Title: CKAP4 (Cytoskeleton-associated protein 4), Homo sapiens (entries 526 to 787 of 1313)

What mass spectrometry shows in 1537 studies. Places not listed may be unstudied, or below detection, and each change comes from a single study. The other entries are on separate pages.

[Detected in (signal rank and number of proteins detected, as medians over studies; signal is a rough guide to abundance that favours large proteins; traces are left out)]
  HEK293T cells | #570 of 4700 (50 studies, middle half 350 to 910)
  jaw bone | #110 of 190 (1 study)
  liver | #580 of 4700 (21 studies, middle half 440 to 770)
  paraganglioma | #500 of 3500 (1 study)
  SUIT-2.028 cells | #350 of 1700 (1 study)
  nasal epithelium ALI culture | #560 of 4300 (1 study)
  renal proximal tubular epithelial cells (Homo sapiens with BK polyomavirus) | #740 of 7500 (1 study)
  muscle-tendon tissue | #470 of 3000 (1 study)
  A549-ACE2 cells | #640 of 5700 (3 studies, 120 to 660)
  SH-SY5Y cells | #720 of 7100 (15 studies, middle half 470 to 960)
  infrarenal aorta | #410 of 2300 (1 study)
  meningioma | #290 of 1100 (3 studies, 260 to 310)
  maternal-fetal contact region | #310 of 1200 (1 study)
  alveolar type 2 epithelial cells | #450 of 2600 (1 study)
  prostate | #450 of 2500 (4 studies, 200 to 710)
  A549-ACE2 cells (Homo sapiens with Severe acute respiratory syndrome-related coronavirus) | #670 of 5700 (1 study)
  triple-negative breast cancer cells | #430 of 2300 (1 study)
  MKN cells | #420 of 2200 (1 study)
  HMEC-1 cells | #520 of 3300 (1 study)
  diffuse intrinsic pontine glioma cells | #460 of 2600 (1 study)
  primary hepatocytes | #630 of 4900 (3 studies, 610 to 980)
  LN-18 cells | #430 of 2300 (1 study)
  MDA-MB-436 cells | #370 of 1600 (1 study)
  HD-MB03 cells | #600 of 4300 (2 studies, 420 to 780)
  melanoma | #790 of 7300 (3 studies, 510 to 2100)
  skin mast cells | #500 of 2900 (1 study)
  HK-2 cells | #630 of 4600 (2 studies, 260 to 1000)
  CHP-212 cells | #410 of 1900 (1 study)
  macrophages | #570 of 3600 (2 studies, 400 to 730)
  intestine | #460 of 2400 (2 studies, 240 to 680)
  aortic valve | #580 of 3800 (1 study)
  HEK293A cells | #630 of 4400 (1 study)
  esophageal epithelium | #480 of 2500 (1 study)
  BEAS-2B cells | #480 of 2500 (3 studies, 250 to 650)
  neutrophils | #520 of 2900 (5 studies, 120 to 890)
  Burkitt lymphoma tumor | #680 of 4900 (1 study)
  SK-BR-3 cells | #740 of 5700 (2 studies, 720 to 760)
  dentate gyrus | #690 of 4900 (1 study)
  hepatic progenitor cells | #580 of 3400 (1 study)
  VCaP cells | #790 of 6300 (2 studies, 600 to 980)
  breast | #480 of 2300 (6 studies, 210 to 570)
  Ramos cells | #750 of 5500 (4 studies, 600 to 1700)
  BT-20 cells | #780 of 6000 (2 studies, 280 to 1300)
  OE33 cells | #680 of 4600 (2 studies, 560 to 800)
  hepatocytes | #600 of 3500 (7 studies, 280 to 940)
  ChiPS4 cells | #630 of 3900 (1 study)
  urinary bladder | #560 of 3100 (2 studies, 340 to 790)
  carotid atherosclerotic plaque | #560 of 3000 (2 studies, 110 to 1000)
  SU-DIPGXIII cells | #520 of 2600 (1 study)
  Panc-1 cells | #770 of 5600 (8 studies, middle half 620 to 840)
  intrahepatic cholangiocarcinoma cell lines | #530 of 2700 (1 study)
  OPM-2 cells | #940 of 8100 (1 study)
  peripheral blood AML blasts | #770 of 5500 (1 study)
  A375R cells | #780 of 5600 (1 study)
  HMy2.C1R cells | #920 of 7700 (1 study)
  OCI cells | #560 of 2900 (1 study)
  lung alveoli | #430 of 1700 (1 study)
  RKO cells | #760 of 5200 (9 studies, middle half 630 to 900)
  thoracic aorta | #880 of 6800 (1 study)
  SEM cells | #960 of 8100 (1 study)
  adrenal medulla | #520 of 2400 (1 study)
  cortical plate | #540 of 2600 (1 study)
  placenta | #430 of 1600 (3 studies, 420 to 680)
  SIG-M5 cells | #820 of 5800 (1 study)
  MelJuSo cells | #780 of 5000 (2 studies, 300 to 1300)
  Purkinje cells | #640 of 3400 (1 study)
  vertebra | #830 of 5700 (1 study)
  mural thrombus | #460 of 1700 (1 study)
  MCF7 cells | #720 of 4200 (36 studies, middle half 340 to 1000)
  NCI-H1975 cells | #820 of 5500 (2 studies, 820 to 830)
  anterior lens capsule | #820 of 5500 (1 study)
  heart left ventricle | #730 of 4300 (4 studies, 480 to 990)
  cervix | #240 of 460 (1 study)
  K029A cells | #920 of 6600 (1 study)
  NCI-H2030 cells | #850 of 5600 (2 studies, 720 to 980)
  Caki-2 cells | #520 of 2100 (2 studies, 440 to 610)
  Caco-2 cells | #800 of 4900 (6 studies, 160 to 3600)
  U1 cells (Homo sapiens with Human immunodeficiency virus 1) | #920 of 6400 (1 study)
  NCM460 cells | #420 of 1300 (1 study)
  olfactory mucosa | #670 of 3300 (1 study)
  ovary | #700 of 3600 (2 studies, 590 to 800)
  MKL-1 cells (Homo sapiens with Merkel cell polyomavirus) | #730 of 3900 (1 study)
  T-ALL cells | #800 of 4800 (2 studies, 600 to 1000)
  high-grade glioma | #680 of 3500 (2 studies, 650 to 720)
  HEK293T cells (Homo sapiens with Human immunodeficiency virus 2) | #330 of 820 (1 study)
  PC-3 and PC-3M cells | #600 of 2600 (1 study)
  monocyte-derived mature dendritic cells (Homo sapiens with Human alphaherpesvirus 1) | #730 of 3900 (1 study)
  naive pluripotent stem cells | #770 of 4300 (1 study)
  PeTa cells | #710 of 3700 (1 study)
  intermediate monocytes | #760 of 4100 (1 study)
  intestinal organoid monolayers (Homo sapiens with microbial community) | #940 of 6300 (1 study)
  mammary gland | #360 of 950 (1 study)
  trophoblast stem cells | #860 of 5200 (2 studies, 310 to 1400)
  NCI-H23 cells | #880 of 5400 (2 studies, 490 to 1300)
  U937 cells | #880 of 5400 (6 studies, 380 to 1900)
  cultured cancer cells | #1100 of 8300 (1 study)
  uterosacral ligament | #360 of 870 (1 study)
  pancreatic cancer cells | #960 of 6300 (3 studies, 72 to 1200)
  H9 embryonic stem cells | #820 of 4600 (1 study)
  NCI-H929 cells | #1100 of 8500 (1 study)
  NB4 cells | #750 of 3800 (1 study)
  ventricular zone | #620 of 2600 (1 study)
  HSC-6 cells | #700 of 3200 (1 study)
  differentiated neurons | #700 of 3200 (1 study)
  pelvis bone marrow | #910 of 5500 (1 study)
  tonsil | #740 of 3600 (2 studies, 700 to 780)
  left ventricle | #880 of 5000 (5 studies, 660 to 1900)
  skull bone marrow | #820 of 4300 (1 study)
  monocyte-derived mature dendritic cells | #780 of 3900 (1 study)
  OVSAHO cells | #880 of 5000 (1 study)
  bone marrow leukemic blasts | #580 of 2200 (1 study)
  duodenum | #460 of 1300 (2 studies, 290 to 630)
  hepatocyte spheroids | #710 of 3200 (3 studies, 410 to 740)
  EGI-1 cells | #960 of 5800 (1 study)
  SW480 cells | #1000 of 6700 (8 studies, middle half 660 to 1400)
  glomeruli | #510 of 1600 (3 studies, 190 to 640)
  monocyte-derived mature dendritic cells (Homo sapiens with Human alphaherpesvirus 2) | #800 of 3900 (1 study)
  CaOV3 cells | #920 of 5000 (1 study)
  NIH:OVCAR-3 cells | #910 of 4900 (1 study)
  sperm | #870 of 4500 (6 studies, 310 to 2000)
  appendix | #580 of 2000 (1 study)
  SK-MEL-28 cells | #1100 of 7000 (2 studies)
  CFPAC-1 cells | #620 of 2200 (2 studies, 210 to 1000)
  saliva | #460 of 1200 (1 study)
  iPSC-derived neural stem cells (Homo sapiens with Zika virus) | #510 of 1500 (1 study)
  visceral adipose tissue | #630 of 2300 (3 studies, 530 to 800)
  MSTO-211H spheroids | #250 of 360 (1 study)
  MIA PaCa-2 cells | #940 of 5100 (13 studies, middle half 530 to 1100)
  THP-1 cells | #930 of 4800 (15 studies, middle half 560 to 1700)
  BT-474 cells | #1000 of 5600 (3 studies, 700 to 1900)
  differentiated SH-SY5Y cells | #490 of 1300 (1 study)
  thyroid | #610 of 2100 (2 studies, 550 to 670)
  enteroids | #1100 of 6300 (1 study)
  terminal ileum | #530 of 1500 (1 study)
  adipocytes | #830 of 3700 (2 studies, 140 to 1500)
  menstrual blood-derived mesenchymal stem cells | #490 of 1300 (1 study)
  neuroepithelial stem cells | #780 of 3200 (1 study)
  mature monocyte-derived dendritic cells | #850 of 3800 (1 study)
  iPSC-derived macrophages | #920 of 4500 (4 studies, 380 to 1500)
  gingiva | #520 of 1400 (1 study)
  HPAC cells | #690 of 2400 (3 studies, 660 to 1000)
  mature monocyte-derived dendritic cells (Homo sapiens with human herpesvirus 1) | #860 of 3800 (1 study)
  monocyte-derived dendritic cells | #650 of 2100 (1 study)
  kidney cortex | #790 of 3100 (3 studies, 560 to 830)
  colon cancer cells | #1100 of 6100 (1 study)
  interventricular septum | #1000 of 5400 (1 study)
  gingival crevicular fluid (Homo sapiens with microbial community) | #710 of 2500 (1 study)
  epiretinal membrane | #480 of 1200 (1 study)
  skull | #930 of 4200 (2 studies, 660 to 1200)
  pelvis | #1100 of 5400 (1 study)
  blood neutrophils | #890 of 3800 (9 studies, middle half 840 to 900)
  BE(2)-C cells | #1100 of 5400 (2 studies, 990 to 1100)
  frontal lobe | #780 of 3000 (1 study)
  Huh1 cells | #1100 of 5900 (2 studies, 520 to 1700)
  H292 cells | #590 of 1700 (1 study)
  SKM-1 cells | #1100 of 6000 (1 study)
  intestinal epithelial cell monolayers | #1100 of 5500 (1 study)
  skeletal muscle organoids | #440 of 920 (1 study)
  epithelial cells | #780 of 2900 (1 study)
  mature monocyte-derived dendritic cells (Homo sapiens with human herpesvirus 2) | #910 of 3800 (1 study)
  NBL-S cells | #920 of 3900 (1 study)
  HepaRG cells | #700 of 2200 (3 studies, 500 to 930)
  HCC1937 cells | #950 of 4100 (1 study)
  peripheral blood leukemia cells | #1100 of 5600 (3 studies, 870 to 1800)
  CD34+ hematopoietic stem/progenitor cells | #1200 of 7000 (1 study)
  SW480 and SW620 cells | #910 of 3700 (1 study)
  AGS cells | #1100 of 5300 (3 studies, 950 to 1200)
  iPSC-derived neural stem cells | #590 of 1500 (1 study)
  femoral artery | #920 of 3600 (1 study)
  low-grade serous ovarian cancer cells | #890 of 3400 (1 study)
  seminal vesicle | #660 of 1800 (1 study)
  HEK293 Flp-In cells | #1400 of 8400 (1 study)
  Hs 766T cells | #750 of 2400 (2 studies, 380 to 1100)
  SW48 cells | #890 of 3400 (1 study)
  THP-1 macrophages | #1100 of 4800 (9 studies, middle half 750 to 1500)
  endometrium | #980 of 4000 (1 study)
  lymphoblastoid cells | #940 of 3600 (2 studies, 550 to 1300)
  B cells | #1100 of 4900 (2 studies, 900 to 1300)
  patient-derived glioblastoma cells | #1000 of 4100 (1 study)
  outer annulus fibrosus | #620 of 1500 (1 study)
  pheochromocytoma cells | #960 of 3600 (1 study)
  anus | #810 of 2600 (1 study)
  kidney | #910 of 3200 (7 studies, 510 to 1700)
  abdominal aorta | #400 of 600 (1 study)
  WaGa cells (Homo sapiens with Merkel cell polyomavirus) | #1000 of 4200 (1 study)
  MNT-1 cells | #1200 of 5800 (2 studies, 680 to 1800)
  iPSC-derived neural stem cells (Homo sapiens with Dengue virus) | #630 of 1500 (1 study)
  AML cells | #1300 of 6000 (3 studies, 480 to 2200)
  Capan-2 cells | #1200 of 4900 (1 study)
  SW1463 cells | #1500 of 8600 (1 study)
  right atrial appendage | #1000 of 3900 (1 study)
  inner foreskin | #400 of 580 (1 study)
  DU145 cells | #1300 of 6200 (2 studies, 800 to 1800)
  premotor cortex | #1000 of 3700 (1 study)
  HEK293T cells (Homo sapiens with Human immunodeficiency virus 1) | #500 of 890 (1 study)
  PL45 cells | #840 of 2500 (1 study)
  gastric tumor stroma | #670 of 1500 (1 study)
  OV81.2 cells | #1500 of 7200 (1 study)
  SW620 cells | #1400 of 6700 (4 studies, 1200 to 2200)
  UMRC-2 cells | #870 of 2400 (1 study)
  pancreatic ductal adenocarcinoma xenograft (Homo sapiens with Mus musculus) | #970 of 2800 (1 study)
  jejunal mucosa | #1500 of 6400 (1 study)
  C1R cells | #880 of 2200 (1 study)
  vertebra bone marrow | #1400 of 5400 (1 study)
  H1688 cells | #860 of 2200 (1 study)
  A431/CCKBR cells | #1100 of 3500 (1 study)
  trophectoderm-like cells | #1700 of 8600 (1 study)
  bronchoalveolar lavage fluid | #1300 of 4600 (1 study)
  air-liquid interface bronchial epithelial cultures (Homo sapiens with Rhinovirus C) | #840 of 1900 (1 study)
  JJN-3 cells | #1800 of 8400 (1 study)
  heart | #1000 of 2800 (5 studies, 230 to 1400)
  brain | #1300 of 4700 (5 studies, 860 to 2400)
  coronary artery | #570 of 880 (1 study)
  SK-N-BE(2)-C cells | #1300 of 4700 (1 study)
  SeAx cells | #1100 of 3500 (1 study)
  temporal cortex | #1400 of 4800 (2 studies, 1200 to 1500)
  mobilized peripheral blood CD34+ cells | #1800 of 8300 (1 study)
  lung airway cells | #750 of 1500 (1 study)
  AML blasts | #1500 of 5800 (2 studies, 1300 to 1700)
  BT12 cells | #960 of 2400 (1 study)
  tear fluid | #1000 of 2600 (2 studies, 480 to 1500)
  hippocampal graft (Homo sapiens with Mus musculus) | #1700 of 7600 (1 study)
  OE19 cells | #1100 of 3200 (1 study)
  cerebral cortex | #1500 of 5500 (5 studies, 1100 to 2000)
  ACH-3P cells | #1000 of 2600 (1 study)
  JeKo-1 cells | #1500 of 5500 (1 study)
  SUIT-2 cells | #960 of 2300 (2 studies, 620 to 1300)
  nucleus pulposus | #580 of 830 (1 study)
  tubulointerstitium | #730 of 1300 (1 study)
  sputum | #970 of 2200 (2 studies, 820 to 1100)
  iPSC-derived cardiomyocyte differentiation culture | #1400 of 4400 (1 study)
  NP/inner annulus fibrosus | #660 of 990 (1 study)
  jejunal enteroids | #1700 of 6700 (1 study)
  white matter | #1300 of 3600 (3 studies, 780 to 1600)
  dermal microvascular endothelial cells | #1700 of 6700 (2 studies, 130 to 3300)
  LUHMES cells | #1500 of 4700 (2 studies, 1400 to 1500)
  HT-29 cells | #1900 of 7500 (5 studies, 890 to 3600)
  skeletal muscle | #1200 of 3000 (7 studies, 91 to 3100)
  meninges | #1200 of 2800 (2 studies, 990 to 1300)
  CA1 region of hippocampus | #1600 of 5300 (1 study)
  myocardium | #1200 of 2800 (1 study)
  LP-1 cells | #2000 of 8100 (1 study)
  T2 cells | #1500 of 4700 (1 study)
  LOUCY cells | #1400 of 3600 (1 study)
  SET-2 cells | #1700 of 5900 (1 study)
  lymph node | #1000 of 2000 (1 study)
  OCI-Ly1 cells | #2000 of 7900 (1 study)
  subcutaneous adipose tissue | #1300 of 3100 (4 studies, 770 to 1600)
  gastric tumor tissue | #890 of 1500 (1 study)
  NLF cells | #1400 of 3600 (1 study)
  HPB-ALL cells | #1400 of 3200 (1 study)
  skeletal muscle fibers | #1000 of 1800 (3 studies, 1000 to 1700)
  perirhinal cortex | #1700 of 4900 (1 study)
  trigeminal ganglion | #1200 of 2300 (1 study)
  ocular surface | #1000 of 1600 (1 study)
  intervertebral disc | #940 of 1400 (1 study)
  OCI-AML5 cells | #2000 of 5900 (1 study)
  PANC-1 and stellate cell co-culture | #1200 of 2000 (1 study)
  H1299 cells | #2200 of 7300 (3 studies, 760 to 2700)
  thrombus | #1200 of 2300 (1 study)
  entorhinal cortex | #1800 of 4800 (1 study)
  Flp-In 293 cells | #2300 of 7700 (1 study)